Protein content of the adult female mouse hypothalamus in PCOS models and controls (rows 1–361 of 3253)

The hypothalamus was collected from adult female mice, either healthy controls or mice in which a polycystic ovary syndrome (PCOS)-like state had been induced. Mice had been given either a GLP1/estrogen co-agonist, a single molecule that activates the GLP-1 receptor and delivers estrogen to cells carrying that receptor, or vehicle. The hypothalamus was sampled because it controls appetite, energy balance and reproductive hormone release, all of which these agents may act on. Material from all groups is combined here into one description of the tissue.

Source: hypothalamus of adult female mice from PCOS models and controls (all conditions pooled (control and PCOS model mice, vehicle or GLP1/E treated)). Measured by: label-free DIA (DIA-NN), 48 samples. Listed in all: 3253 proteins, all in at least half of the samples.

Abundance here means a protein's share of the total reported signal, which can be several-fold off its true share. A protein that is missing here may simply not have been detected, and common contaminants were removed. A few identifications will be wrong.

- Ckb Creatine kinase B-type [21000 ppm]
- Tuba1a Tubulin alpha-1A chain [20000 ppm]
- Tuba4a Tubulin alpha-4A chain [19000 ppm]
- Gapdh Glyceraldehyde-3-phosphate dehydrogenase [19000 ppm]
- Mdh1 Malate dehydrogenase, cytoplasmic [17000 ppm]
- Dpysl2 Dihydropyrimidinase-related protein 2 [17000 ppm]
- Tubb1/Tubb4b/Tubb5/… Tubulin beta-1 chain [14000 ppm]
- Hspa8 Heat shock cognate 71 kDa protein [13000 ppm]
- Ppia Peptidyl-prolyl cis-trans isomerase A [13000 ppm]
- Ywhaz 14-3-3 protein zeta/delta [11000 ppm]
- Actb/Actg1 Actin, cytoplasmic 1 [10000 ppm]
- Aldoa Fructose-bisphosphate aldolase A [9600 ppm]
- Pkm Pyruvate kinase PKM [9300 ppm]
- Eno1 Alpha-enolase [8700 ppm]
- Ldhb L-lactate dehydrogenase B chain [8700 ppm]
- Sfn/Ywhag/Ywhae/… 14-3-3 protein sigma [8700 ppm]
- Tpi1 Triosephosphate isomerase [8600 ppm]
- Hsp90ab1 Heat shock protein HSP 90-beta [7500 ppm]
- Pgk1 Phosphoglycerate kinase 1 [6400 ppm]
- Mdh2 Malate dehydrogenase, mitochondrial [6300 ppm]
- Ywhab 14-3-3 protein beta/alpha [6000 ppm]
- Aco2 Aconitate hydratase, mitochondrial [5500 ppm]
- Acot7 Cytosolic acyl coenzyme A thioester hydrolase [5300 ppm]
- Tubb2a/Tubb2b Tubulin beta-2A chain [5200 ppm]
- Aldoc Fructose-bisphosphate aldolase C [5000 ppm]
- Eno2 Gamma-enolase [5000 ppm]
- Got1 Aspartate aminotransferase, cytoplasmic [4900 ppm]
- Uchl1 Ubiquitin carboxyl-terminal hydrolase isozyme L1 [4700 ppm]
- Gstm1 Glutathione S-transferase Mu 1 [4700 ppm]
- Cfl1 Cofilin-1 [4600 ppm]
- Ywhae 14-3-3 protein epsilon [4600 ppm]
- Ldha L-lactate dehydrogenase A chain [4500 ppm]
- Ywhag 14-3-3 protein gamma [4500 ppm]
- Hspe1 10 kDa heat shock protein, mitochondrial [4400 ppm]
- Ca2 Carbonic anhydrase 2 [3900 ppm]
- Pebp1 Phosphatidylethanolamine-binding protein 1 [3900 ppm]
- Fkbp1a Peptidyl-prolyl cis-trans isomerase FKBP1A [3600 ppm]
- Tubb6/Tubb3 Tubulin beta-6 chain [3600 ppm]
- Pdxk Pyridoxal kinase [3600 ppm]
- Syn1 Synapsin-1 [3600 ppm]
- Sncb Beta-synuclein [3500 ppm]
- Syn2 Synapsin-2 [3400 ppm]
- Prdx1 Peroxiredoxin-1 [3400 ppm]
- Pgam1 Phosphoglycerate mutase 1 [3300 ppm]
- Ckm/Ckb Creatine kinase M-type [3300 ppm]
- Sh3gl1/Sh3gl2 Endophilin-A2 [3200 ppm]
- Nme1 Nucleoside diphosphate kinase A [3200 ppm]
- Prdx2 Peroxiredoxin-2 [3100 ppm]
- Pdxp Chronophin [3100 ppm]
- Glul Glutamine synthetase [3100 ppm]
- Prdx6 Peroxiredoxin-6 [3000 ppm]
- Prdx5 Peroxiredoxin-5, mitochondrial [3000 ppm]
- Tubb4b/Tubb5/Tubb2a/… Tubulin beta-4B chain [3000 ppm]
- Mbp Myelin basic protein [2900 ppm]
- Tubb3 Tubulin beta-3 chain [2900 ppm]
- Tppp Tubulin polymerization-promoting protein [2900 ppm]
- Basp1 Brain acid soluble protein 1 [2900 ppm]
- Gpi Glucose-6-phosphate isomerase [2700 ppm]
- Slc25a3 Solute carrier family 25 member 3 [2600 ppm]
- Alb Albumin [2600 ppm]
- Cs Citrate synthase, mitochondrial [2600 ppm]
- Hint1 Adenosine 5'-monophosphoramidase HINT1 [2600 ppm]
- Map6 Microtubule-associated protein 6 [2500 ppm]
- Ywhaq 14-3-3 protein theta [2500 ppm]
- Acss1 Acetyl-coenzyme A synthetase 2-like, mitochondrial [2500 ppm]
- Ubb/Ubc/Rps27a/… Polyubiquitin-B [2500 ppm]
- Pacsin1 Protein kinase C and casein kinase substrate in neurons protein 1 [2400 ppm]
- Hsp90aa1 Heat shock protein HSP 90-alpha [2400 ppm]
- Tubb2b Tubulin beta-2B chain [2400 ppm]
- Pgk2/Pgk1 Phosphoglycerate kinase 2 [2300 ppm]
- Mif Macrophage migration inhibitory factor [2300 ppm]
- Pfn1 Profilin-1 [2300 ppm]
- Atp5f1a ATP synthase F(1) complex subunit alpha, mitochondrial [2200 ppm]
- Stxbp1 Syntaxin-binding protein 1 [2200 ppm]
- Nsf Vesicle-fusing ATPase [2200 ppm]
- Ckmt1 Creatine kinase U-type, mitochondrial [2200 ppm]
- Pafah1b2 Platelet-activating factor acetylhydrolase IB subunit alpha2 [2100 ppm]
- Glud1 Glutamate dehydrogenase 1, mitochondrial [2000 ppm]
- Ndrg2 Protein NDRG2 [2000 ppm]
- Qdpr Dihydropteridine reductase [2000 ppm]
- Mapt Microtubule-associated protein tau [1900 ppm]
- Tubb5 Tubulin beta-5 chain [1900 ppm]
- Txn Thioredoxin [1900 ppm]
- Septin7 Septin-7 [1900 ppm]
- Eef1a1/Eef1a2 Elongation factor 1-alpha 1 [1900 ppm]
- Septin5 Septin-5 [1900 ppm]
- Atp6v0d1 V-type proton ATPase subunit d 1 [1900 ppm]
- Park7 Parkinson disease protein 7 homolog [1800 ppm]
- Gna13 Guanine nucleotide-binding protein subunit alpha-13 [1800 ppm]
- Ak1 Adenylate kinase isoenzyme 1 [1800 ppm]
- Abat 4-aminobutyrate aminotransferase, mitochondrial [1800 ppm]
- Gdi1 Rab GDP dissociation inhibitor alpha [1800 ppm]
- Tkt Transketolase [1800 ppm]
- Atp5f1b ATP synthase F(1) complex catalytic subunit beta, mitochondrial [1800 ppm]
- Dstn Destrin [1800 ppm]
- Tubb4a Tubulin beta-4A chain [1800 ppm]
- Arhgdia Rho GDP-dissociation inhibitor 1 [1700 ppm]
- Efhd2 EF-hand domain-containing protein D2 [1700 ppm]
- Crmp1 Dihydropyrimidinase-related protein 1 [1700 ppm]
- Map2 Microtubule-associated protein 2 [1700 ppm]
- Uba1 Ubiquitin-like modifier-activating enzyme 1 [1700 ppm]
- Eef1b Elongation factor 1-beta [1700 ppm]
- Dnm1 Dynamin-1 [1600 ppm]
- Gda Guanine deaminase [1600 ppm]
- Ube2v1/Ube2v2 Ubiquitin-conjugating enzyme E2 variant 1 [1600 ppm]
- Fh Fumarate hydratase, mitochondrial [1600 ppm]
- Ube2n Ubiquitin-conjugating enzyme E2 N [1600 ppm]
- Bin2/Bin1/Amph Bridging integrator 2 [1600 ppm]
- Thy1 Thy-1 membrane glycoprotein [1600 ppm]
- Pfn2 Profilin-2 [1600 ppm]
- Ywhah 14-3-3 protein eta [1500 ppm]
- Amph Amphiphysin [1500 ppm]
- Vgf Neurosecretory protein VGF [1500 ppm]
- Calm1/Calm2/Calm3 Calmodulin-1 [1500 ppm]
- Vat1 Synaptic vesicle membrane protein VAT-1 homolog [1500 ppm]
- Hprt1 Hypoxanthine-guanine phosphoribosyltransferase [1500 ppm]
- Stip1 Stress-induced-phosphoprotein 1 [1500 ppm]
- Anxa5 Annexin A5 [1500 ppm]
- Tagln3 Transgelin-3 [1500 ppm]
- Calb2 Calretinin [1500 ppm]
- Ppp2r1a Serine/threonine-protein phosphatase 2A 65 kDa regulatory subunit A alpha isoform [1400 ppm]
- Atp6v1a V-type proton ATPase catalytic subunit A [1400 ppm]
- Cnp 2',3'-cyclic-nucleotide 3'-phosphodiesterase [1400 ppm]
- Rab35 Ras-related protein Rab-35 [1400 ppm]
- Phgdh D-3-phosphoglycerate dehydrogenase [1400 ppm]
- Cotl1 Coactosin-like protein [1400 ppm]
- Ran GTP-binding nuclear protein Ran [1400 ppm]
- Wdr1 WD repeat-containing protein 1 [1400 ppm]
- Otub1 Ubiquitin thioesterase OTUB1 [1400 ppm]
- Calr Calreticulin [1400 ppm]
- Arf4/Arf5/Arf2 ADP-ribosylation factor 4 [1300 ppm]
- Apoa1 Apolipoprotein A-I [1300 ppm]
- Dlat Dihydrolipoyllysine-residue acetyltransferase component of pyruvate dehydrogenase complex, mitochondrial [1300 ppm]
- Dpysl4 Dihydropyrimidinase-related protein 4 [1300 ppm]
- Scrn1 Secernin-1 [1300 ppm]
- Hspd1 60 kDa heat shock protein, mitochondrial [1300 ppm]
- Gstp1 Glutathione S-transferase P 1 [1300 ppm]
- Tppp3 Tubulin polymerization-promoting protein family member 3 [1300 ppm]
- Ddt D-dopachrome decarboxylase [1300 ppm]
- Sod2 Superoxide dismutase [Mn], mitochondrial [1300 ppm]
- Cltc Clathrin heavy chain 1 [1200 ppm]
- Pfkm ATP-dependent 6-phosphofructokinase, muscle type [1200 ppm]
- Map1lc3a/Map1lc3b Microtubule-associated protein 1 light chain 3 alpha [1200 ppm]
- Sod1 Superoxide dismutase [Cu-Zn] [1200 ppm]
- Tuba8 Tubulin alpha-8 chain [1200 ppm]
- Csrp1 Cysteine and glycine-rich protein 1 [1200 ppm]
- Pgm1 Phosphoglucomutase-1 [1200 ppm]
- Mapk1 Mitogen-activated protein kinase 1 [1200 ppm]
- Vat1l Synaptic vesicle membrane protein VAT-1 homolog-like [1200 ppm]
- Hk1 Hexokinase-1 [1100 ppm]
- Cmpk1 UMP-CMP kinase [1100 ppm]
- Pgam2/Pgam1 Phosphoglycerate mutase 2 [1100 ppm]
- Got2 Aspartate aminotransferase, mitochondrial [1100 ppm]
- Idh3a Isocitrate dehydrogenase [NAD] subunit alpha, mitochondrial [1100 ppm]
- Snca Alpha-synuclein [1100 ppm]
- Plp1 Myelin proteolipid protein [1100 ppm]
- Ppa1 Inorganic pyrophosphatase [1100 ppm]
- Pdia3 Protein disulfide-isomerase A3 [1100 ppm]
- Rac3/Rac1 Ras-related C3 botulinum toxin substrate 3 [1100 ppm]
- Lasp1 LIM and SH3 domain protein 1 [1100 ppm]
- Impa1 Inositol monophosphatase 1 [1100 ppm]
- Bcan Brevican core protein [1100 ppm]
- Dbi Acyl-CoA-binding protein [1100 ppm]
- Rida 2-iminobutanoate/2-iminopropanoate deaminase [1100 ppm]
- Fkbp2 Peptidyl-prolyl cis-trans isomerase FKBP2 [1100 ppm]
- Cbr1 Carbonyl reductase [NADPH] 1 [1100 ppm]
- Ddah1 N(G),N(G)-dimethylarginine dimethylaminohydrolase 1 [1000 ppm]
- Blmh Bleomycin hydrolase [1000 ppm]
- Prdx4 Peroxiredoxin-4 [1000 ppm]
- Npepps Puromycin-sensitive aminopeptidase [1000 ppm]
- Atp6v1b2 V-type proton ATPase subunit B, brain isoform [1000 ppm]
- Rab3c Ras-related protein Rab-3C [1000 ppm]
- Vsnl1 Visinin-like protein 1 [1000 ppm]
- Fth1 Ferritin heavy chain [1000 ppm]
- Atp6v1f V-type proton ATPase subunit F [1000 ppm]
- Sh3gl2 Endophilin-A1 [990 ppm]
- Dpysl5 Dihydropyrimidinase-related protein 5 [990 ppm]
- Psma7 Proteasome subunit alpha type-7 [980 ppm]
- Fabp5 Fatty acid-binding protein 5 [980 ppm]
- Trap1 Heat shock protein 75 kDa, mitochondrial [970 ppm]
- Eef1g Elongation factor 1-gamma [970 ppm]
- Apoe Apolipoprotein E [970 ppm]
- Rph3a Rabphilin-3A [960 ppm]
- Acp1 Low molecular weight phosphotyrosine protein phosphatase [960 ppm]
- Rab11b Ras-related protein Rab-11B [960 ppm]
- Gnao1 Guanine nucleotide-binding protein G(o) subunit alpha [950 ppm]
- Eif4h Eukaryotic translation initiation factor 4H [950 ppm]
- Septin3 Neuronal-specific septin-3 [950 ppm]
- Hspa9 Stress-70 protein, mitochondrial [940 ppm]
- Pcmt1 Protein-L-isoaspartate(D-aspartate) O-methyltransferase [940 ppm]
- Prdx3 Thioredoxin-dependent peroxide reductase, mitochondrial [940 ppm]
- Ppp3ca Protein phosphatase 3 catalytic subunit alpha [900 ppm]
- Stx1b Syntaxin-1B [900 ppm]
- Map1a Microtubule-associated protein 1A [900 ppm]
- Dpysl3 Dihydropyrimidinase-related protein 3 [900 ppm]
- Marcks Myristoylated alanine-rich C-kinase substrate [890 ppm]
- Ptpa Serine/threonine-protein phosphatase 2A activator [890 ppm]
- Ncdn Neurochondrin [860 ppm]
- Pclo Protein piccolo [860 ppm]
- Vcp Transitional endoplasmic reticulum ATPase [840 ppm]
- Setd7 Histone-lysine N-methyltransferase SETD7 [840 ppm]
- Sncg Gamma-synuclein [840 ppm]
- Rab33b Ras-related protein Rab-33B [840 ppm]
- Usp5 Ubiquitin carboxyl-terminal hydrolase 5 [830 ppm]
- Psmb2 Proteasome subunit beta type-2 [830 ppm]
- Idh1 Isocitrate dehydrogenase [NADP] cytoplasmic [830 ppm]
- Atp4a/Atp1a3/Atp1a2/… Potassium-transporting ATPase alpha chain 1 [820 ppm]
- Camk2b Calcium/calmodulin-dependent protein kinase type II subunit beta [820 ppm]
- Arl3 ADP-ribosylation factor-like protein 3 [810 ppm]
- Psmb7 Proteasome subunit beta type-7 [810 ppm]
- Pfkp ATP-dependent 6-phosphofructokinase, platelet type [790 ppm]
- Septin6 Septin-6 [790 ppm]
- Atp6v0a1 V-type proton ATPase 116 kDa subunit a 1 [780 ppm]
- Hspa4 Heat shock 70 kDa protein 4 [780 ppm]
- Nsfl1c NSFL1 cofactor p47 [770 ppm]
- Cct8 T-complex protein 1 subunit theta [760 ppm]
- Naxe NAD(P)H-hydrate epimerase [760 ppm]
- Cycs Cytochrome c, somatic [760 ppm]
- Pdhb Pyruvate dehydrogenase E1 component subunit beta, mitochondrial [760 ppm]
- Mapre3 Microtubule-associated protein RP/EB family member 3 [760 ppm]
- Pafah1b3 Platelet-activating factor acetylhydrolase IB subunit alpha1 [760 ppm]
- Pgrmc1 Membrane-associated progesterone receptor component 1 [750 ppm]
- Hspa12a Heat shock 70 kDa protein 12A [750 ppm]
- Ass1 Argininosuccinate synthase [750 ppm]
- Synm Synemin [750 ppm, seen in 41 of 48]
- Gnb1/Gnb2 Guanine nucleotide-binding protein G(I)/G(S)/G(T) subunit beta-1 [750 ppm]
- Sri Sorcin [750 ppm]
- Gad1 Glutamate decarboxylase 1 [740 ppm]
- Rap1gds1 Rap1 GTPase-GDP dissociation stimulator 1 [740 ppm]
- Hnrnpa2b1 Heterogeneous nuclear ribonucleoproteins A2/B1 [740 ppm]
- Rufy3 Protein RUFY3 [730 ppm]
- St13 Hsc70-interacting protein [730 ppm]
- Gdi2 Rab GDP dissociation inhibitor beta [730 ppm]
- Ube2m NEDD8-conjugating enzyme Ubc12 [730 ppm]
- Srm Spermidine synthase [730 ppm]
- Ppp2cb/Ppp2ca Serine/threonine-protein phosphatase 2A catalytic subunit beta isoform [720 ppm]
- Aldh2 Aldehyde dehydrogenase, mitochondrial [720 ppm]
- Ppid Peptidyl-prolyl cis-trans isomerase D [720 ppm]
- Bin1 Myc box-dependent-interacting protein 1 [720 ppm]
- Sars1 Serine--tRNA ligase, cytoplasmic [720 ppm]
- Fabp3 Fatty acid-binding protein, heart [710 ppm]
- Ppp1r7 Protein phosphatase 1 regulatory subunit 7 [710 ppm]
- Pak1 Serine/threonine-protein kinase PAK 1 [700 ppm]
- Akr1a1 Aldo-keto reductase family 1 member A1 [700 ppm]
- Bcat1 Branched-chain-amino-acid aminotransferase, cytosolic [700 ppm]
- Lancl1 Glutathione S-transferase LANCL1 [690 ppm]
- Taldo1 Transaldolase [680 ppm]
- Grhpr Glyoxylate reductase/hydroxypyruvate reductase [680 ppm]
- Crym Ketimine reductase mu-crystallin [680 ppm]
- Usp14 Ubiquitin carboxyl-terminal hydrolase 14 [670 ppm]
- Ptprz1 Receptor-type tyrosine-protein phosphatase zeta [670 ppm]
- Pygb Glycogen phosphorylase, brain form [670 ppm]
- Camk2a Calcium/calmodulin-dependent protein kinase type II subunit alpha [670 ppm]
- Rad23a/Rad23b UV excision repair protein RAD23 homolog A [670 ppm]
- Stmn1 Stathmin [670 ppm]
- Necap1 Adaptin ear-binding coat-associated protein 1 [670 ppm]
- Suclg1 Succinate--CoA ligase [ADP/GDP-forming] subunit alpha, mitochondrial [660 ppm]
- Gmfb Glia maturation factor beta [660 ppm]
- Cct2 T-complex protein 1 subunit beta [660 ppm]
- Syngr3 Synaptogyrin-3 [660 ppm]
- Atic Bifunctional purine biosynthesis protein ATIC [660 ppm]
- Cct3 T-complex protein 1 subunit gamma [650 ppm]
- Ap2m1 AP-2 complex subunit mu [650 ppm]
- Nme2 Nucleoside diphosphate kinase B [650 ppm]
- Cand1 Cullin-associated NEDD8-dissociated protein 1 [650 ppm]
- Epb41l1 Band 4.1-like protein 1 [650 ppm]
- Esd S-formylglutathione hydrolase [650 ppm]
- Atp1b1 Sodium/potassium-transporting ATPase subunit beta-1 [640 ppm]
- Glo1 Lactoylglutathione lyase [640 ppm]
- Atp6v1h V-type proton ATPase subunit H [640 ppm]
- Naxd ATP-dependent (S)-NAD(P)H-hydrate dehydratase [640 ppm]
- Sgta Small glutamine-rich tetratricopeptide repeat-containing protein alpha [640 ppm]
- Atp6v1e1 V-type proton ATPase subunit E 1 [640 ppm]
- Dctn2 Dynactin subunit 2 [640 ppm]
- Kpnb1 Importin subunit beta-1 [630 ppm]
- Atp6v1c1 V-type proton ATPase subunit C 1 [630 ppm]
- Ube2l3 Ubiquitin-conjugating enzyme E2 L3 [630 ppm]
- Dynll1/Dynll2 Dynein light chain 1, cytoplasmic [630 ppm]
- Asrgl1 Isoaspartyl peptidase/L-asparaginase [620 ppm]
- Arpc4 Actin-related protein 2/3 complex subunit 4 [620 ppm]
- Dnm1l Dynamin-1-like protein [620 ppm]
- Epb41l3 Band 4.1-like protein 3 [620 ppm]
- Cntn1 Contactin-1 [620 ppm]
- Hnrnpk Heterogeneous nuclear ribonucleoprotein K [620 ppm]
- Mtpn Myotrophin [620 ppm]
- Ctsd Cathepsin D [610 ppm]
- Erp29 Endoplasmic reticulum resident protein 29 [610 ppm]
- Crip2 Cysteine-rich protein 2 [610 ppm]
- Sucla2 Succinate--CoA ligase [ADP-forming] subunit beta, mitochondrial [610 ppm]
- Hspa5 Endoplasmic reticulum chaperone BiP [610 ppm]
- Gpd1l Glycerol-3-phosphate dehydrogenase 1-like protein [600 ppm]
- Acat1 Acetyl-CoA acetyltransferase, mitochondrial [600 ppm]
- Ndrg4 Protein NDRG4 [600 ppm]
- Psma3 Proteasome subunit alpha type-3 [600 ppm]
- Nedd8 Ubiquitin-like protein NEDD8 [600 ppm]
- Capzb F-actin-capping protein subunit beta [590 ppm]
- Aldh5a1 Succinate-semialdehyde dehydrogenase, mitochondrial [590 ppm]
- Hspa4l Heat shock 70 kDa protein 4L [590 ppm]
- Psat1 Phosphoserine aminotransferase [590 ppm]
- Ehd3 EH domain-containing protein 3 [590 ppm]
- Psmd13 26S proteasome non-ATPase regulatory subunit 13 [590 ppm]
- Arf2 ADP-ribosylation factor 2 [590 ppm]
- Fscn1 Fascin [580 ppm]
- Pafah1b1 Platelet-activating factor acetylhydrolase IB subunit beta [580 ppm]
- Tf Serotransferrin [580 ppm]
- Aldh6a1 Methylmalonate-semialdehyde/malonate-semialdehyde dehydrogenase [acylating], mitochondrial [580 ppm]
- Akr1b1 Aldo-keto reductase family 1 member B1 [570 ppm]
- Glrx3 Glutaredoxin-3 [570 ppm]
- Etfb Electron transfer flavoprotein subunit beta [560 ppm]
- Map1b Microtubule-associated protein 1B [560 ppm]
- Fasn Fatty acid synthase [560 ppm]
- Etfa Electron transfer flavoprotein subunit alpha, mitochondrial [560 ppm]
- Rad23b UV excision repair protein RAD23 homolog B [560 ppm]
- Syngr1 Synaptogyrin-1 [560 ppm]
- Adss2 Adenylosuccinate synthetase isozyme 2 [560 ppm]
- Synj1 Synaptojanin-1 [560 ppm]
- Tpm3 Tropomyosin alpha-3 chain [550 ppm]
- Rab7a Ras-related protein Rab-7a [550 ppm]
- Gsta4 Glutathione S-transferase A4 [550 ppm]
- Dnm3 Dynamin-3 [540 ppm]
- Atox1 Copper transport protein ATOX1 [540 ppm]
- Eef2 Elongation factor 2 [540 ppm]
- Prkaca/Prkacb cAMP-dependent protein kinase catalytic subunit alpha [530 ppm]
- Eef1a2 Elongation factor 1-alpha 2 [530 ppm]
- Gatd3 Glutamine amidotransferase-like class 1 domain-containing protein 3, mitochondrial [530 ppm]
- Rab3a Ras-related protein Rab-3A [530 ppm]
- Cndp2 Cytosolic non-specific dipeptidase [520 ppm]
- Sptan1 Spectrin alpha chain, non-erythrocytic 1 [520 ppm]
- Hsp90b1 Endoplasmin [520 ppm]
- Wars1 Tryptophan--tRNA ligase, cytoplasmic [520 ppm]
- Actr1a/Actr1b Alpha-centractin [510 ppm]
- Spr Sepiapterin reductase [510 ppm]
- Nap1l1 Nucleosome assembly protein 1-like 1 [510 ppm]
- Napg Gamma-soluble NSF attachment protein [510 ppm]
- Anxa6 Annexin A6 [510 ppm]
- Cltb Clathrin light chain B [500 ppm]
- Ap2b1 AP-2 complex subunit beta [500 ppm]
- Ahsa1 Activator of 90 kDa heat shock protein ATPase homolog 1 [500 ppm]
- Syp Synaptophysin [500 ppm]
- Sh3bgrl3 SH3 domain-binding glutamic acid-rich-like protein 3 [500 ppm]
- Add2 Beta-adducin [500 ppm]
- Eef1d Elongation factor 1-delta [500 ppm]
- Psma1 Proteasome subunit alpha type-1 [500 ppm]
- Pfdn6 Prefoldin subunit 6 [490 ppm]
- Tom1l2 TOM1-like protein 2 [490 ppm]
- Dlst Dihydrolipoyllysine-residue succinyltransferase component of 2-oxoglutarate dehydrogenase complex, mitochondrial [490 ppm]
- Scg2 Secretogranin-2 [490 ppm]
- Ppme1 Protein phosphatase methylesterase 1 [490 ppm]
- Gltp Glycolipid transfer protein [490 ppm]
- Ola1 Obg-like ATPase 1 [490 ppm]
- Sh3glb2 Endophilin-B2 [490 ppm]
- Hdhd2 Haloacid dehalogenase-like hydrolase domain-containing protein 2 [490 ppm]
- Clta Clathrin light chain A [490 ppm]
- Ncam1 Neural cell adhesion molecule 1 [480 ppm]
- Snx12 Sorting nexin-12 [480 ppm]
- Acot13 Acyl-coenzyme A thioesterase 13 [480 ppm]
- Map2k1 Dual specificity mitogen-activated protein kinase kinase 1 [480 ppm]
- Calb1 Calbindin [480 ppm]
- Nudc Nuclear migration protein nudC [480 ppm]
- Ranbp1 Ran-specific GTPase-activating protein [480 ppm]
- Pura Transcriptional activator protein Pur-alpha [480 ppm]

Near the top are glycolytic enzymes (Gapdh, aldolases A and C, enolases 1 and 2, Pkm, Tpi1), tubulins, 14-3-3 proteins and brain creatine kinase. Neuronal and synaptic proteins also rank highly, including Dpysl2, synapsins 1 and 2, beta-synuclein, Uchl1 and gamma-enolase. Values are each protein's share of total measured intensity, not absolute amounts.